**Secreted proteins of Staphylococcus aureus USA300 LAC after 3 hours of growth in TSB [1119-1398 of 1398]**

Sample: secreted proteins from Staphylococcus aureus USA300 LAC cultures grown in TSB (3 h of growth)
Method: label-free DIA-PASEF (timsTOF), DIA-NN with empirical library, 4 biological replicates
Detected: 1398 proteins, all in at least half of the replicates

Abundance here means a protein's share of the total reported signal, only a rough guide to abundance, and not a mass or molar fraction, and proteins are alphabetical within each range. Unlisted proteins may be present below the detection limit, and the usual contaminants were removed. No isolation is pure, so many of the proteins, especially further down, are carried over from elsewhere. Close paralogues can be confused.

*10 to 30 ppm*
Gene,Protein id,Protein
addA,Q2FIA8,ATP-dependent helicase/nuclease subunit A
adhE,A0A0H2XG10,Aldehyde-alcohol dehydrogenase
agrB,Q2FF88,Accessory gene regulator protein B
alsS,A0A0H2XHS9,Alpha-acetolactate synthase
ansA,A0A0H2XID0,asparaginase
betB,A0A0H2XH11,Betaine-aldehyde dehydrogenase
copB,Q2FKI2,Probable copper-transporting P-type ATPase B
crtP,Q2FDU3,"4,4'-diaponeurosporene oxygenase"
ctsR,Q2FJB8,Transcriptional regulator CtsR
cvfC,Q2FH09,Conserved virulence factor C
dacA,A0A0H2XIU4,Diadenylate cyclase
dapA,Q2FH43,4-hydroxy-tetrahydrodipicolinate synthase
drp35,Q2FDH3,Lactonase drp35
dtd,Q2FG94,D-aminoacyl-tRNA deacylase
engB,Q2FG63,Probable GTP-binding protein EngB
fbp,Q2FDY9,"Fructose-1,6-bisphosphatase class 3"
folA,A0A0H2XHU9,Dihydrofolate reductase
folP,A0A0H2XK99,Dihydropteroate synthase
ftsK,A0A0H2XHM5,DNA translocase FtsK
ftsL,A0A0H2XH39,Cell division protein FtsL
glcB,Q2FDW8,PTS system glucoside-specific EIICBA component
glpF,A0A0H2XFG7,Glycerol uptake facilitator
hemD,A0A0H2XG56,Uroporphyrinogen-III synthase
hsdR,A0A0H2XKA8,Type I restriction enzyme endonuclease subunit
hutH,Q2FKP8,Histidine ammonia-lyase
lacG,Q2FEU3,6-phospho-beta-galactosidase
lgt,Q2FIN2,Phosphatidylglycerol--prolipoprotein diacylglyceryl transferase
lipL,A0A0H2XIP4,Octanoyl-[GcvH]:protein N-octanoyltransferase
lytR,Q2FK09,Transcriptional regulatory protein LytR
mazF,Q2FF56,Endoribonuclease MazF
menA,A0A0H2XEM6,"1,4-dihydroxy-2-naphthoate octaprenyltransferase"
mfd,Q2FJD8,Transcription-repair-coupling factor
miaA,Q2FHD6,tRNA dimethylallyltransferase
mnhD1,Q2FIC6,Na(+)/H(+) antiporter subunit D1
mnmE,Q2FDE8,tRNA modification GTPase MnmE
murP,Q2FK70,PTS system MurNAc-GlcNAc-specific EIIBC component
mutL,Q2FHE2,DNA mismatch repair protein MutL
nagB,Q2FJ71,Glucosamine-6-phosphate deaminase
nfrA,Q2FJN3,NADPH-dependent oxidoreductase
nth,A0A0H2XF32,Endonuclease III
nupC,A0A0H2XKF0,Pyrimidine nucleoside transport protein
oppD,A0A0H2XJ10,"Oligopeptide ABC transporter, ATP-binding protein"
opuD,A0A0H2XHV2,Glycine betaine transporter opuD
panD,Q2FDR2,Aspartate 1-decarboxylase
pcrA,A0A0H2XF75,ATP-dependent DNA helicase
polC,Q2FHH4,DNA polymerase III PolC-type
priA,A0A0H2XFV2,Replication restart protein PriA
ptpA,Q2FFL4,Low molecular weight protein-tyrosine-phosphatase PtpA
purN,A0A0H2XHN0,Phosphoribosylglycinamide formyltransferase
queC,Q2FIS8,7-cyano-7-deazaguanine synthase
rbsK,A0A0H2XI12,Ribokinase
recD2,A0A0H2XGK3,ATP-dependent RecD2 DNA helicase
rnc,Q2FHK5,Ribonuclease 3
rnhC,Q2FHU1,Ribonuclease HIII
rnz,Q2FGM9,Ribonuclease Z
rpoY,Q2FHZ0,DNA-directed RNA polymerase subunit epsilon
rqcH,A0A0H2XI96,Rqc2 homolog RqcH
SAUSA300_0003,A0A0H2XEP1,Uncharacterized protein
SAUSA300_0014,A0A0H2XJV8,Cyclic-di-AMP phosphodiesterase
SAUSA300_0027,A0A0H2XHW3,Uncharacterized protein
SAUSA300_0084,A0A0H2XFN1,Persulfide-sensing transcriptional repressor CstR
SAUSA300_0086,A0A0H2XG96,Uncharacterized protein
SAUSA300_0093,A0A0H2XFD5,"Transcriptional regulator, LysR family domain protein"
SAUSA300_0128,A0A0H2XFS7,Uncharacterized protein
SAUSA300_0145,A0A0H2XKE4,"Phosphonate ABC transporter, phosphonate-binding protein"
SAUSA300_0178,A0A0H2XFK5,Na+-translocating membrane potential-generating system MpsC domain-containing protein
SAUSA300_0222,A0A0H2XG75,Putative membrane protein
SAUSA300_0293,A0A0H2XHM6,TIGR01741 family protein
SAUSA300_0303,A0A0H2XGB8,Putative lipoprotein
SAUSA300_0328,A0A0H2XIN3,lipoate--protein ligase
SAUSA300_0339,A0A0H2XGT1,Luciferase-like domain-containing protein
SAUSA300_0343,A0A0H2XG13,"Acetyltransferase, GNAT family"
SAUSA300_0375,A0A0H2XI74,"phosphoglycerate mutase (2,3-diphosphoglycerate-dependent)"
SAUSA300_0394,A0A0H2XHY2,FAD/NAD(P)-binding Rossmann fold Superfamily
SAUSA300_0406,A0A0H2XDI6,Putative restriction/modification system specificity protein
SAUSA300_0427,A0A0H2XFD8,Na+-translocating membrane potential-generating system MpsC domain-containing protein
SAUSA300_0451,A0A0H2XJT5,"Acetyltransferase, GNAT family"
SAUSA300_0485,A0A0H2XFQ2,Cell-division initiation protein
SAUSA300_0549,A0A0H2XI10,"Glycosyl transferase, group 1 family protein"
SAUSA300_0566,A0A0H2XJ17,Amino acid permease
SAUSA300_0600,A0A0H2XI27,"Hydrolase, haloacid dehalogenase-like family"
SAUSA300_0632,A0A0H2XJK1,Uncharacterized protein
SAUSA300_0641,A0A0H2XHH9,Putative lipase/esterase
SAUSA300_0643,A0A0H2XJQ4,"Acetyltransferase, GNAT family"
SAUSA300_0702,A0A0H2XHY6,Urea amidolyase-related protein
SAUSA300_0706,A0A0H2XET0,Carnitine transport ATP-binding protein OpuCA
SAUSA300_0712,A0A0H2XIN4,Amino acid/peptide transporter (Peptide:H+ symporter)
SAUSA300_0749,A0A0H2XK03,Gluconeogenesis factor
SAUSA300_0761,A0A0H2XFD2,DUF2127 domain-containing protein
SAUSA300_0830,A0A0H2XGQ7,DUF1027 domain-containing protein
SAUSA300_0840,A0A0H2XGP2,Disulfide oxidoreductase
SAUSA300_0911,A0A0H2XH32,"Transporter, monovalent cation:proton antiporter-2 (CPA2) family protein"
SAUSA300_0938,A0A0H2XI35,Uncharacterized protein
SAUSA300_0952,A0A0H2XFA8,Aminotransferase
SAUSA300_1010,A0A0H2XFM9,DUF2197 domain-containing protein
SAUSA300_1018,A0A0H2XK37,SCP-like extracellular protein
SAUSA300_1040,A0A0H2XHV3,Cell division protein ZapA
SAUSA300_1051,A0A0H2XFL3,Phosphoesterase
SAUSA300_1129,Q2FHK2,UPF0122 protein SAUSA300_1129
SAUSA300_1174,A0A0H2XHV6,DUF3388 domain-containing protein
SAUSA300_1184,A0A0H2XG57,Thiamine-binding protein domain-containing protein
SAUSA300_1199,A0A0H2XHV8,Putative aluminium resistance protein
SAUSA300_1203,A0A0H2XJX2,DNA-binding protein
SAUSA300_1204,A0A0H2XH89,DNA-binding protein
SAUSA300_1272,A0A0H2XEL6,Uncharacterized protein
SAUSA300_1291,Q2FH40,Uncharacterized hydrolase SAUSA300_1291
SAUSA300_1324,A0A0H2XER0,Probable queuosine precursor transporter
SAUSA300_1332,A0A0H2XGQ5,5'-3' exonuclease
SAUSA300_1373,A0A0H2XJ27,Ferredoxin
SAUSA300_1434,A0A0H2XGJ1,"PhiSLT ORF104a-like protein, repressor"
SAUSA300_1437,A0A0H2XFR5,PhiSLT ORF204-like protein
SAUSA300_1455,A0A0H2XJB0,"Transcriptional regulator, AraC family"
SAUSA300_1456,A0A0H2XEF0,Alpha-amylase
SAUSA300_1474,A0A0H2XIH4,Uncharacterized protein
SAUSA300_1532,A0A0H2XGA0,Iron transporter
SAUSA300_1537,A0A0H2XIG3,Ribosomal RNA small subunit methyltransferase E
SAUSA300_1623,A0A0H2XFI8,Uncharacterized protein
SAUSA300_1642,A0A0H2XG72,D-serine/D-alanine/glycine transporter
SAUSA300_1662,A0A0H2XGZ7,"Aminotransferase, class V"
SAUSA300_1671,A0A0H2XGF0,HAD family hydrolase
SAUSA300_1689,Q2FFZ5,UPF0354 protein SAUSA300_1689
SAUSA300_1739,A0A0H2XGM5,Excalibur calcium-binding domain-containing protein
SAUSA300_1786,A0A0H2XJD3,"ABC transporter, ATP-binding protein EcsA"
SAUSA300_1843,A0A0H2XG78,D-isomer specific 2-hydroxyacid dehydrogenase family protein
SAUSA300_1847,Q2FFM9,Putative multidrug export ATP-binding/permease protein SAUSA300_1847
SAUSA300_1848,Q2FFM8,Nucleoside triphosphate/diphosphate phosphatase
SAUSA300_1853,A0A0H2XGJ5,Uncharacterized protein
SAUSA300_1867,A0A0H2XHE4,Cell wall-active antibiotics response LiaF-like C-terminal domain-containing protein
SAUSA300_1895,A0A0H2XII3,Nitric oxide synthase oxygenase
SAUSA300_1905,A0A0H2XGB4,Peptidase C45 hydrolase domain-containing protein
SAUSA300_1914,A0A0H2XFR6,GntR family regulatory protein
SAUSA300_1954,A0A0H2XFG8,PhiPVL ORF050-like protein
SAUSA300_1958,A0A0H2XJY5,Single-stranded DNA-binding protein
SAUSA300_1976,A0A0H2XKA6,Probable succinyl-diaminopimelate desuccinylase
SAUSA300_2005,A0A0H2XH58,tRNA threonylcarbamoyladenosine biosynthesis protein TsaE
SAUSA300_2043,A0A0H2XDN5,Copper-sensing transcriptional repressor CsoR
SAUSA300_2045,A0A0H2XH61,HD domain protein
SAUSA300_2077,A0A0H2XJ44,Uncharacterized protein
SAUSA300_2138,A0A0H2XFQ5,Siderophore biosynthesis protein
SAUSA300_2140,A0A0H2XFX5,D-ornithine--citrate ligase SfnaD
SAUSA300_2146,A0A0H2XEE2,Zinc-type alcohol dehydrogenase-like protein
SAUSA300_2156,A0A0H2XG91,Lactose phosphotransferase system repressor
SAUSA300_2216,A0A0H2XES5,"Transcriptional regulator, MarR family"
SAUSA300_2234,A0A0H2XI41,Inosine-uridine preferring nucleoside hydrolase
SAUSA300_2264,A0A0H2XGJ6,"Phosphosugar-binding transcriptional regulator, RpiR family"
SAUSA300_2265,A0A0H2XGW1,Putative amino acid permease
SAUSA300_2273,A0A0H2XHM4,Na+/H+ antiporter family protein
SAUSA300_2284,A0A0H2XFB2,Uncharacterized protein
SAUSA300_2343,A0A0H2XEE7,nitrate reductase (quinone)
SAUSA300_2352,A0A0H2XJ67,Toxin YoeB
SAUSA300_2381,A0A0H2XGN1,Peptidase C39-like domain-containing protein
SAUSA300_2384,A0A0H2XIC7,Putative Na+/H+ antiporter
SAUSA300_2398,A0A0H2XJF7,Putative membrane protein
SAUSA300_2424,Q2FE19,Uncharacterized protein SAUSA300_2424
SAUSA300_2446,A0A0H2XFH6,RelA/SpoT domain-containing protein
SAUSA300_2461,A0A0H2XI94,Glyoxalase family protein
SAUSA300_2480,A0A0H2XI75,"Transcriptional regulator, LysR family"
SAUSA300_2497,A0A0H2XFY9,Aminotransferase
SAUSA300_2514,A0A0H2XIX6,DUF2316 family protein
SAUSA300_2522,A0A0H2XHA6,DUF4176 domain-containing protein
SAUSA300_2524,A0A0H2XI56,TIGR04197 family type VII secretion effector
SAUSA300_2563,A0A0H2XID1,Putative transcriptional regulator
SAUSA300_2627,A0A0H2XHQ7,2-oxoglutarate/malate translocator
sbcD,Q2FH89,Nuclease SbcCD subunit D
scdA,Q2FK11,Iron-sulfur cluster repair protein ScdA
sdaAB,A0A0H2XGD2,L-serine deaminase
serA,A0A0H2XEW3,D-3-phosphoglycerate dehydrogenase
smpB,Q2FIL2,SsrA-binding protein
sodM,Q2FKC6,Superoxide dismutase [Mn/Fe] 2
speG,A0A0H2XGJ0,Spermidine N(1)-acetyltransferase
tdcB,Q2FH01,L-threonine dehydratase catabolic TdcB
thiI,Q2FG23,Probable tRNA sulfurtransferase
treC,A0A0H2XEH0,"Alpha,alpha-phosphotrehalase"
trhO,Q2FDH2,tRNA uridine(34) hydroxylase
trmD,Q2FHJ8,tRNA (guanine-N(1)-)-methyltransferase
trmR,A0A0H2XGR5,tRNA 5-hydroxyuridine methyltransferase
truA,Q2FES0,tRNA pseudouridine synthase A
ureC,Q2FEK3,Urease subunit alpha
vga,A0A0H2XGI4,"ABC transporter, ATP-binding protein"
whiA,Q2FIM6,Probable cell division protein WhiA

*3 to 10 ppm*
Gene,Protein id,Name
addB,Q2FIA9,ATP-dependent helicase/deoxyribonuclease subunit B
araB,Q2FJ88,Ribulokinase
birA,A0A0H2XG87,Bifunctional ligase/repressor BirA
cobB,A0A0H2XID9,NAD-dependent protein deacetylase
crtN,Q2FDU6,"4,4'-diapophytoene desaturase (4,4'-diaponeurosporene-forming)"
cysE,A0A0H2XK24,Serine acetyltransferase
dabA,Q2FJI9,Probable inorganic carbon transporter subunit DabA
dinG,Q2FGY5,3'-5' exonuclease DinG
dnaG,A0A0H2XHU2,DNA primase
ecfA2,Q2FER8,Energy-coupling factor transporter ATP-binding protein EcfA2
gltT,A0A0H2XIQ3,Proton/sodium-glutamate symport protein
holB,A0A0H2XHN8,DNA polymerase III subunit delta'
hutI,Q2FEG6,Imidazolonepropionase
ilvA,Q2FF63,L-threonine dehydratase biosynthetic IlvA
ilvB,A0A0H2XFL1,Acetolactate synthase
ilvC,Q2FF68,Ketol-acid reductoisomerase (NADP(+))
menE,Q2FFU9,2-succinylbenzoate--CoA ligase
mobB,A0A0H2XE14,Molybdopterin-guanine dinucleotide biosynthesis protein B
nadD,Q2FGD0,Probable nicotinate-nucleotide adenylyltransferase
nanE,Q2FJU6,Putative N-acetylmannosamine-6-phosphate 2-epimerase
narH,A0A0H2XJV6,"Respiratory nitrate reductase, beta subunit"
nreC,Q2FEA6,Oxygen regulatory protein NreC
oppF,A0A0H2XJ57,"Oligopeptide ABC transporter, ATP-binding protein"
phoR,A0A0H2XFS9,Sensor protein kinase WalK
pxpA,Q2FGC1,5-oxoprolinase subunit A
radA,A0A0H2XI63,DNA repair protein RadA
recJ,A0A0H2XDJ7,Single-stranded-DNA-specific exonuclease RecJ
recX,Q2FFM2,Regulatory protein RecX
rimP,Q2FHH3,Ribosome maturation factor RimP
SAUSA300_0031,A0A0H2XG12,MaoC-like domain-containing protein
SAUSA300_0107,A0A0H2XDU2,Na/Pi cotransporter family protein
SAUSA300_0137,A0A0H2XK05,"Transcriptional regulator, GntR family"
SAUSA300_0198,A0A0H2XFU2,Sce7725 family protein
SAUSA300_0214,A0A0H2XE52,Xylose isomerase-like TIM barrel domain-containing protein
SAUSA300_0230,A0A0H2XIH0,Putative membrane protein
SAUSA300_0286,A0A0H2XFI6,Type VII secretion system protein EsaE
SAUSA300_0298,A0A0H2XIK1,TIGR01741 family protein
SAUSA300_0350,A0A0H2XGL7,"Transcriptional regulator, Cro/CI family-related protein"
SAUSA300_0390,A0A0H2XHI4,Phage protein
SAUSA300_0421,A0A0H2XHM9,Cytosolic protein
SAUSA300_0462,A0A0H2XEM8,Uncharacterized protein
SAUSA300_0482,A0A0H2XI36,Polysaccharide biosynthesis protein
SAUSA300_0595,A0A0H2XHG2,DUF1934 family protein
SAUSA300_0638,A0A0H2XIP0,phosphoenolpyruvate--glycerone phosphotransferase
SAUSA300_0639,A0A0H2XIM3,Uncharacterized protein
SAUSA300_0644,A0A0H2XH73,NAD-dependent epimerase/dehydratase domain-containing protein
SAUSA300_0647,A0A0H2XIN0,Putative hemin import ATP-binding protein HrtA
SAUSA300_0658,A0A0H2XI88,"Transcriptional regulator, LysR family"
SAUSA300_0700,A0A0H2XIU9,Aminodeoxychorismate lyase
SAUSA300_0753,Q2FIM4,Epimerase family protein SAUSA300_0753
SAUSA300_0797,A0A0H2XH94,ABC transporter permease protein
SAUSA300_0825,Q2FIF3,Probable nitronate monooxygenase
SAUSA300_0832,A0A0H2XE12,DUF86 domain-containing protein
SAUSA300_0847,A0A0H2XGD6,Thioesterase domain-containing protein
SAUSA300_0907,A0A0H2XGF7,GTP diphosphokinase
SAUSA300_0945,A0A0H2XJA7,isochorismate synthase
SAUSA300_1012,Q2FHW8,UPF0358 protein SAUSA300_1012
SAUSA300_1017,A0A0H2XG40,DUF420 domain-containing protein
SAUSA300_1085,A0A0H2XE36,RNA-binding S4 domain-containing protein
SAUSA300_1194,A0A0H2XHD0,"Hydrolase, alpha/beta hydrolase fold family"
SAUSA300_1215,A0A0H2XIX9,Uncharacterized protein
SAUSA300_1344,A0A0H2XFM1,Putative DNA replication protein DnaD
SAUSA300_1584,A0A0H2XE05,Replication-associated recombination protein A
SAUSA300_1699,A0A0H2XGU2,Pseudouridine synthase
SAUSA300_1700,A0A0H2XJL8,Polysaccharide biosynthesis protein
SAUSA300_1796,Q2FFP9,UPF0754 membrane protein SAUSA300_1796
SAUSA300_1803,A0A0H2XIA7,Staphylococcal protein
SAUSA300_1807,A0A0H2XIC1,"Amino acid ABC transporter, ATP-binding protein"
SAUSA300_1850,A0A0H2XG67,Metal-dependent hydrolase
SAUSA300_2042,A0A0H2XJI4,HMA domain-containing protein
SAUSA300_2053,A0A0H2XFR9,YwpF protein
SAUSA300_2068,Q2FF14,UPF0340 protein SAUSA300_2068
SAUSA300_2070,A0A0H2XJW1,Threonylcarbamoyl-AMP synthase
SAUSA300_2261,A0A0H2XI51,HTH deoR-type domain-containing protein
SAUSA300_2269,A0A0H2XF08,Uncharacterized protein
SAUSA300_2289,A0A0H2XKJ6,DUF805 domain-containing protein
SAUSA300_2298,A0A0H2XJ69,Quinolone resistance protein NorB
SAUSA300_2319,Q2FEC4,Ferredoxin--NADP reductase
SAUSA300_2355,A0A0H2XH23,Putative lipoprotein
SAUSA300_2377,A0A0H2XHY3,Glycerate kinase
SAUSA300_2399,A0A0H2XE61,"ABC transporter, ATP-binding protein"
SAUSA300_2485,A0A0H2XFW8,Methylated-DNA--protein-cysteine methyltransferase
SAUSA300_2492,A0A0H2XI29,Acetyltransferase
SAUSA300_2593,A0A0H2XEM0,Flavin reductase like domain-containing protein
SAUSA300_2626,A0A0H2XDW9,DinB-like domain-containing protein
SAUSA300_pUSA010001,A0A0H2XJ78,Replication protein
scpA,Q2FGN7,Segregation and condensation protein A
sdaAA,A0A0H2XIJ0,L-serine dehydratase
tadA,A0A0H2XFN7,tRNA-specific adenosine deaminase
tagA,A0A0H2XFK6,N-acetylglucosaminyldiphosphoundecaprenol N-acetyl-beta-D-mannosaminyltransferase
tagX,A0A0H2XFP2,Putative glycosyltransferase TagX
thiM,Q2FF34,Hydroxyethylthiazole kinase
tilS,A0A0H2XJL1,tRNA(Ile)-lysidine synthase
trmB,Q2FFZ0,tRNA (guanine-N(7)-)-methyltransferase
vraS,A0A0H2XJC3,Sensor protein VraS

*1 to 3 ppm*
Gene,Accession,Description
mgtE,A0A0H2XF27,Magnesium transporter MgtE
nrdI,Q2FIR0,Protein NrdI
SAUSA300_0441,A0A0H2XIC5,"Acetyltransferase, GNAT family"
SAUSA300_1928,A0A0H2XIG5,"Phi77 ORF002-like protein, phage minor structural protein"
SAUSA300_2389,A0A0H2XH56,Quinolone resistance protein NorB